Title: Neurospora crassa Nucleolar protein 58 (nop-58) [Q8X066]

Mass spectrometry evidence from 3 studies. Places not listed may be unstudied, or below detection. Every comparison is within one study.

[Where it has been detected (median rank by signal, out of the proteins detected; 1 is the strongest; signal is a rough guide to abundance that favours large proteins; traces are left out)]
mycelium | #110 of 3600 (1 study)
conidia | #160 of 3600 (1 study)
cultured cells | #240 of 3200 (2 studies, 130 to 350)